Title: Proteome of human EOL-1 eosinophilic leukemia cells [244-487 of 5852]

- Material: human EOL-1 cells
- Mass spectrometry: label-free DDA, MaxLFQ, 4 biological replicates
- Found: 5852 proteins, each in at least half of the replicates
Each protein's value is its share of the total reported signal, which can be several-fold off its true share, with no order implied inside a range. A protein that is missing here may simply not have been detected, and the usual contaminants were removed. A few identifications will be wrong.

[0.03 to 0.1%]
ATP-binding cassette sub-family B member 10, mitochondrial (ABCB10) [Q9NRK6]; ATP-binding cassette sub-family E member 1 (ABCE1) [P61221]; ATP-binding cassette sub-family F member 1 (ABCF1) [Q8NE71]; Acetyl-CoA acetyltransferase, mitochondrial (ACAT1) [P24752]; Aconitate hydratase, mitochondrial (ACO2) [Q99798]; Actin, alpha cardiac muscle 1 (ACTC1/ACTA1) [P68032]; Alpha-actinin-1 (ACTN1) [P12814]; Actin-related protein 2 (ACTR2) [P61160]; Annexin A5 (ANXA5) [P08758]; AP-1 complex subunit beta-1 (AP1B1) [Q10567]; Adenine phosphoribosyltransferase (APRT) [P07741]; ADP-ribosylation factor 1 (ARF1) [P84077]; Rho GTPase-activating protein 1 (ARHGAP1) [Q07960]; Rho GTPase-activating protein 45 (ARHGAP45) [Q92619]; Rho GDP-dissociation inhibitor 1 (ARHGDIA) [P52565]; Actin-related protein 2/3 complex subunit 1B (ARPC1B) [O15143]; Actin-related protein 2/3 complex subunit 2 (ARPC2) [O15144]; Actin-related protein 2/3 complex subunit 4 (ARPC4) [P59998]; Sodium/potassium-transporting ATPase subunit alpha-1 (ATP1A1) [P05023]; V-type proton ATPase catalytic subunit A (ATP6V1A) [P38606]; Barrier-to-autointegration factor (BANF1) [O75531]; Bcl-2-associated transcription factor 1 (BCLAF1) [Q9NYF8]; Calcyclin-binding protein (CACYBP) [Q9HB71]; Multifunctional protein CAD (CAD) [P27708].
Macrophage-capping protein (CAPG) [P40121]; F-actin-capping protein subunit alpha-1 (CAPZA1) [P52907]; F-actin-capping protein subunit beta (CAPZB) [P47756]; Cell cycle and apoptosis regulator protein 2 (CCAR2) [Q8N163]; Cell division control protein 42 homolog (CDC42) [P60953]; Liver carboxylesterase 1 (CES1) [P23141]; Chromodomain-helicase-DNA-binding protein 4 (CHD4) [Q14839]; CCHC-type zinc finger nucleic acid binding protein (CNBP) [P62633]; Coatomer subunit alpha (COPA) [P53621]; Coatomer subunit beta (COPB1) [P53618]; Cytochrome c oxidase subunit 4 isoform 1, mitochondrial (COX4I1) [P13073]; Citrate synthase, mitochondrial (CS) [O75390]; Cold shock domain-containing protein E1 (CSDE1) [O75534]; CYFIP-related Rac1 interactor B (CYRIB) [Q9NUQ9]; Aspartate--tRNA ligase, cytoplasmic (DARS1) [P14868]; DNA damage-binding protein 1 (DDB1) [Q16531]; Dolichyl-diphosphooligosaccharide--protein glycosyltransferase 48 kDa subunit (DDOST) [P39656]; ATP-dependent RNA helicase DDX1 (DDX1) [Q92499]; Probable ATP-dependent RNA helicase DDX17 (DDX17) [Q92841]; ATP-dependent RNA helicase DHX15 (DHX15) [O43143]; DnaJ homolog subfamily A member 1 (DNAJA1) [P31689]; DNA (cytosine-5)-methyltransferase 1 (DNMT1) [P26358]; Dedicator of cytokinesis protein 2 (DOCK2) [Q92608]; Dihydropyrimidinase-related protein 2 (DPYSL2) [Q16555].
Deoxyuridine 5'-triphosphate nucleotidohydrolase, mitochondrial (DUT) [P33316]; Delta(3,5)-Delta(2,4)-dienoyl-CoA isomerase, mitochondrial (ECH1) [Q13011]; Elongation factor 1-beta (EEF1B2) [P24534]; 116 kDa U5 small nuclear ribonucleoprotein component (EFTUD2) [Q15029]; Eukaryotic translation initiation factor 2 subunit 3 (EIF2S3/EIF2S3B) [P41091]; Eukaryotic translation initiation factor 3 subunit B (EIF3B) [P55884]; Eukaryotic translation initiation factor 3 subunit E (EIF3E) [P60228]; Eukaryotic translation initiation factor 3 subunit F (EIF3F) [O00303]; Eukaryotic translation initiation factor 3 subunit G (EIF3G) [O75821]; Eukaryotic translation initiation factor 3 subunit I (EIF3I) [Q13347]; Eukaryotic translation initiation factor 3 subunit L (EIF3L) [Q9Y262]; Eukaryotic translation initiation factor 5B (EIF5B) [O60841]; ELAV-like protein 1 (ELAVL1) [Q15717]; Band 4.1-like protein 3 (EPB41L3) [Q9Y2J2]; Electron transfer flavoprotein subunit alpha, mitochondrial (ETFA) [P13804]; Ezrin (EZR) [P15311]; Ubiquitin-like FUBI-ribosomal protein eS30 fusion protein (FAU) [P62861]; rRNA 2'-O-methyltransferase fibrillarin (FBL) [P22087]; Flap endonuclease 1 (FEN1) [P39748]; Peptidyl-prolyl cis-trans isomerase FKBP4 (FKBP4) [Q02790]; Protein FMC1 homolog (FMC1/LUC7L2) [Q96HJ9]; Far upstream element-binding protein 1 (FUBP1) [Q96AE4]; RNA-binding protein FUS (FUS) [P35637]; Ras GTPase-activating protein-binding protein 1 (G3BP1) [Q13283].
Glucose-6-phosphate 1-dehydrogenase (G6PD) [P11413]; Glycine--tRNA ligase (GARS1) [P41250]; Trifunctional purine biosynthetic protein adenosine-3 (GART) [P22102]; Glyoxalase domain-containing protein 4 (GLOD4) [Q9HC38]; Glutamate dehydrogenase 1, mitochondrial (GLUD1) [P00367]; GMP synthase [glutamine-hydrolyzing] (GMPS) [P49915]; Guanine nucleotide-binding protein G(i) subunit alpha-2 (GNAI2) [P04899]; Guanine nucleotide-binding protein G(I)/G(S)/G(T) subunit beta-1 (GNB1) [P62873]; Growth factor receptor-bound protein 2 (GRB2) [P62993]; Glutathione S-transferase omega-1 (GSTO1) [P78417]; General transcription factor II-I (GTF2I) [P78347]; Histone H2A.V (H2AZ2/H2AZ1) [Q71UI9]; Hydroxyacyl-coenzyme A dehydrogenase, mitochondrial (HADH) [Q16836]; Trifunctional enzyme subunit beta, mitochondrial (HADHB) [P55084]; Hematopoietic lineage cell-specific protein (HCLS1) [P14317]; Hepatoma-derived growth factor (HDGF) [P51858]; HLA class I histocompatibility antigen, A alpha chain (HLA-A) [P04439]; High mobility group protein HMG-I/HMG-Y (HMGA1) [P17096]; High mobility group protein B2 (HMGB2) [P26583]; Heterogeneous nuclear ribonucleoprotein A/B (HNRNPAB) [Q99729]; Heterogeneous nuclear ribonucleoprotein D-like (HNRNPDL) [O14979]; Heterogeneous nuclear ribonucleoprotein F (HNRNPF) [P52597]; Heterogeneous nuclear ribonucleoprotein U-like protein 1 (HNRNPUL1) [Q9BUJ2]; Heterogeneous nuclear ribonucleoprotein U-like protein 2 (HNRNPUL2) [Q1KMD3].
Heat shock 70 kDa protein 1A (HSPA1A) [V9GZ37]; 10 kDa heat shock protein, mitochondrial (HSPE1) [P61604]; Heat shock protein 105 kDa (HSPH1) [Q92598]; E3 ubiquitin-protein ligase HUWE1 (HUWE1) [Q7Z6Z7]; Hypoxia up-regulated protein 1 (HYOU1) [Q9Y4L1]; Isoleucine--tRNA ligase, cytoplasmic (IARS1) [P41252]; Cation-independent mannose-6-phosphate receptor (IGF2R) [P11717]; Interleukin enhancer-binding factor 2 (ILF2) [Q12905]; MICOS complex subunit MIC60 (IMMT) [Q16891]; Importin-7 (IPO7) [O95373]; Integrin beta-2 (ITGB2) [P05107]; Lysine--tRNA ligase (KARS1) [Q15046]; KH domain-containing, RNA-binding, signal transduction-associated protein 1 (KHDRBS1) [Q07666]; Leucine--tRNA ligase, cytoplasmic (LARS1) [Q9P2J5]; Lamin-B2 (LMNB2) [Q03252]; Lon protease homolog, mitochondrial (LONP1) [P36776]; Leucine-rich repeat-containing protein 59 (LRRC59) [Q96AG4]; Microtubule-associated protein (MAP4) [E7EVA0]; Methionine--tRNA ligase, cytoplasmic (MARS1) [P56192]; S-adenosylmethionine synthase isoform type-2 (MAT2A) [P31153]; Macrophage migration inhibitory factor (MIF) [P14174]; Proliferation marker protein Ki-67 (MKI67) [P46013]; Myb-binding protein 1A (MYBBP1A) [Q9BQG0]; Myosin light polypeptide 6 (MYL6) [P60660].
Unconventional myosin-Ig (MYO1G) [B0I1T2]; N-alpha-acetyltransferase 15, NatA auxiliary subunit (NAA15) [Q9BXJ9]; Nucleosome assembly protein 1-like 1 (NAP1L1) [P55209]; NAD(P) transhydrogenase, mitochondrial (NNT) [Q13423]; Nucleolar and coiled-body phosphoprotein 1 (NOLC1) [Q14978]; Nucleolar protein 56 (NOP56) [O00567]; Puromycin-sensitive aminopeptidase (NPEPPS) [P55786]; Nuclear migration protein nudC (NUDC) [Q9Y266]; Obg-like ATPase 1 (OLA1) [Q9NTK5]; Serine/threonine-protein kinase PAK 2 (PAK2) [Q13177]; Poly(rC)-binding protein 2 (PCBP2) [Q15366]; Programmed cell death 6-interacting protein (PDCD6IP) [Q8WUM4]; Protein disulfide-isomerase A4 (PDIA4) [P13667]; PDZ and LIM domain protein 1 (PDLIM1) [O00151]; Sister chromatid cohesion protein PDS5 homolog A (PDS5A) [Q29RF7]; Phosphopentomutase (PGM2) [Q96G03]; Prohibitin-2 (PHB2) [Q99623]; Perilipin-3 (PLIN3) [O60664]; Purine nucleoside phosphorylase (PNP) [P00491]; Inorganic pyrophosphatase (PPA1) [Q15181]; Serine/threonine-protein phosphatase PP1-alpha catalytic subunit (PPP1CA) [P62136]; Glucosidase 2 subunit beta (PRKCSH) [P14314]; Pre-mRNA-processing factor 19 (PRPF19) [Q9UMS4]; Proteasome subunit alpha type-1 (PSMA1) [P25786].
Proteasome subunit alpha type-5 (PSMA5) [P28066]; Proteasome subunit alpha type-6 (PSMA6) [P60900]; 26S proteasome regulatory subunit 6B (PSMC4) [P43686]; 26S proteasome non-ATPase regulatory subunit 1 (PSMD1) [Q99460]; 26S proteasome non-ATPase regulatory subunit 11 (PSMD11) [O00231]; 26S proteasome non-ATPase regulatory subunit 2 (PSMD2) [Q13200]; Proteasome activator complex subunit 2 (PSME2) [Q9UL46]; Apoptosis-associated speck-like protein containing a CARD (PYCARD) [Q9ULZ3]; Glycogen phosphorylase, liver form (PYGL) [P06737]; Glutamine--tRNA ligase (QARS1) [P47897]; Ras-related protein Rab-11A (RAB11A) [P62491]; Ran-specific GTPase-activating protein (RANBP1) [P43487]; E3 SUMO-protein ligase RanBP2 (RANBP2) [P49792]; Ras-related protein Rap-1b (RAP1B/RAP1BL) [P61224]; Arginine--tRNA ligase, cytoplasmic (RARS1) [P54136]; Histone-binding protein RBBP7 (RBBP7) [Q16576]; RNA-binding motif protein, X chromosome (RBMX) [P38159]; Protein RCC2 (RCC2) [Q9P258]; Transforming protein RhoA (RHOA) [P61586]; Large ribosomal subunit protein uL16 (RPL10) [P27635]; Large ribosomal subunit protein uL13 (RPL13A) [P40429]; Large ribosomal subunit protein eL14 (RPL14) [P50914]; Large ribosomal subunit protein eL20 (RPL18A) [Q02543]; Large ribosomal subunit protein eL19 (RPL19) [P84098].
Large ribosomal subunit protein eL21 (RPL21) [P46778]; Large ribosomal subunit protein uL14 (RPL23) [P62829]; Large ribosomal subunit protein uL23 (RPL23A) [P62750]; Large ribosomal subunit protein eL24 (RPL24) [P83731]; Large ribosomal subunit protein uL24 (RPL26) [P61254]; Large ribosomal subunit protein uL15 (RPL27A) [P46776]; Large ribosomal subunit protein eL28 (RPL28) [P46779]; Large ribosomal subunit protein eL31 (RPL31) [P62899]; Large ribosomal subunit protein eL32 (RPL32) [P62910]; Large ribosomal subunit protein eL34 (RPL34) [P49207]; Large ribosomal subunit protein uL6 (RPL9) [P32969]; Dolichyl-diphosphooligosaccharide--protein glycosyltransferase subunit 2 (RPN2) [P04844]; Small ribosomal subunit protein uS11 (RPS14) [P62263]; Small ribosomal subunit protein uS19 (RPS15) [P62841]; Small ribosomal subunit protein uS8 (RPS15A) [P62244]; Small ribosomal subunit protein uS9 (RPS16) [P62249]; Small ribosomal subunit protein eS17 (RPS17) [P08708]; Small ribosomal subunit protein uS10 (RPS20) [P60866]; Small ribosomal subunit protein eS21 (RPS21) [P63220]; Small ribosomal subunit protein uS12 (RPS23) [P62266]; Small ribosomal subunit protein eS25 (RPS25) [P62851]; Small ribosomal subunit protein eS26 (RPS26/RPS26P11) [P62854]; Small ribosomal subunit protein eS7 (RPS7) [P62081]; Small ribosomal subunit protein eS8 (RPS8) [P62241].
RuvB-like 1 (RUVBL1) [Q9Y265]; RuvB-like 2 (RUVBL2) [Q9Y230]; Protein S100-A11 (S100A11) [P31949]; SUMO-activating enzyme subunit 1 (SAE1) [Q9UBE0]; Leukocyte elastase inhibitor (SERPINB1) [P30740]; Splicing factor 3A subunit 1 (SF3A1) [Q15459]; Splicing factor 3B subunit 2 (SF3B2) [Q13435]; Splicing factor 3B subunit 3 (SF3B3) [Q15393]; Solute carrier family 25 member 3 (SLC25A3) [Q00325]; Structural maintenance of chromosomes protein 1A (SMC1A) [Q14683]; Structural maintenance of chromosomes protein 3 (SMC3) [Q9UQE7]; Spectrin alpha chain, non-erythrocytic 1 (SPTAN1) [Q13813]; Spectrin beta chain, non-erythrocytic 1 (SPTBN1) [Q01082]; Signal recognition particle 14 kDa protein (SRP14) [P37108]; Serine/arginine repetitive matrix protein 2 (SRRM2) [Q9UQ35]; Serrate RNA effector molecule homolog (SRRT) [Q9BXP5]; Serine/arginine-rich splicing factor 1 (SRSF1) [Q07955]; Serine/arginine-rich splicing factor 3 (SRSF3) [P84103]; Serine/arginine-rich splicing factor 6 (SRSF6) [Q13247]; Serine/arginine-rich splicing factor 7 (SRSF7) [Q16629]; FACT complex subunit SSRP1 (SSRP1) [Q08945]; Signal transducer and activator of transcription 1-alpha/beta (STAT1) [P42224]; Serine-threonine kinase receptor-associated protein (STRAP) [Q9Y3F4]; FACT complex subunit SPT16 (SUPT16H) [Q9Y5B9].
Threonine--tRNA ligase 1, cytoplasmic (TARS1) [P26639]; Transferrin receptor protein 1 (TFRC) [P02786]; Thyroid hormone receptor-associated protein 3 (THRAP3) [Q9Y2W1]; Lamina-associated polypeptide 2, isoform alpha (TMPO) [P42166]; DNA topoisomerase 1 (TOP1) [P11387]; DNA topoisomerase 2-beta (TOP2B) [Q02880]; Tropomyosin alpha-4 chain (TPM4) [P67936]; Tripeptidyl-peptidase 2 (TPP2) [P29144]; Nucleoprotein TPR (TPR) [P12270]; Translationally-controlled tumor protein (TPT1) [P13693]; Thioredoxin domain-containing protein 5 (TXNDC5) [Q8NBS9]; Splicing factor U2AF 65 kDa subunit (U2AF2) [P26368]; SUMO-activating enzyme subunit 2 (UBA2) [Q9UBT2]; Ubiquitin-conjugating enzyme E2 L3 (UBE2L3) [P68036]; Ubiquitin-conjugating enzyme E2 N (UBE2N) [P61088]; UTP--glucose-1-phosphate uridylyltransferase (UGP2) [Q16851]; Regulator of nonsense transcripts 1 (UPF1) [Q92900]; Cytochrome b-c1 complex subunit 1, mitochondrial (UQCRC1) [P31930]; Cytochrome b-c1 complex subunit 2, mitochondrial (UQCRC2) [P22695]; Vesicle-associated membrane protein 8 (VAMP8) [Q9BV40]; Vinculin (VCL) [P18206]; Non-selective voltage-gated ion channel VDAC2 (VDAC2) [P45880]; Non-selective voltage-gated ion channel VDAC3 (VDAC3) [Q9Y277]; Vacuolar protein sorting-associated protein 35 (VPS35) [Q96QK1].
Exportin-1 (XPO1) [O14980]; Tyrosine--tRNA ligase, cytoplasmic (YARS1) [P54577]; Y-box-binding protein 1 (YBX1) [P67809]; 14-3-3 protein theta (YWHAQ) [P27348].